== CCDC144A Coiled-coil domain-containing protein 144A, Homo sapiens ==

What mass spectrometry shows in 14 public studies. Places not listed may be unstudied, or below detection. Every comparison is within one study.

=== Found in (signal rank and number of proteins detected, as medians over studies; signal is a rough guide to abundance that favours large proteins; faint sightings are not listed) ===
iPSC-derived neural stem cells (Homo sapiens with Zika virus); #380 of 1500 (1 study)
iPSC-derived neural stem cells; #390 of 1500 (1 study)
iPSC-derived neural stem cells (Homo sapiens with Dengue virus); #420 of 1500 (1 study)
chorionic villi; #620 of 1500 (1 study)
urinary bladder; #660 of 1600 (1 study)
interventricular septum; #1400 of 5400 (1 study)
SEM cells; #2700 of 8100 (1 study)
heart left ventricle; #1500 of 2500 (1 study)
hCMEC/D3 cells; #1800 of 3200 (1 study)
vertebra; #2900 of 5700 (1 study)
skull; #2800 of 5100 (1 study)
MelJuSo cells; #3700 of 6700 (1 study)
MCF7 cells; #5000 of 8900 (1 study)
HEK293T cells; #5500 of 7800 (1 study)

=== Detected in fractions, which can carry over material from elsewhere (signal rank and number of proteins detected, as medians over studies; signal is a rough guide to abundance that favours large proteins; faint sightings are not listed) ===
RPMI 8226 cells, cell surface; #780 of 3400 (1 study)
AMO-1 cells, cell surface; #790 of 3300 (1 study)

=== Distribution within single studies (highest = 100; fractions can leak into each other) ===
fractions of neural stem cells: nucleus 100, cytosol 20

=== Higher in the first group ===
DON vs untreated [human U1 promonocytic cells latently infected with HIV-1]: 1.3× (n=3)
DON plus prostratin vs untreated [human U1 promonocytic cells latently infected with HIV-1]: 1.7× (n=3)

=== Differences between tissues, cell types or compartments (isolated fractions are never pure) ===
nucleus vs cytosol [human neural stem cells]: 5× higher (n=4)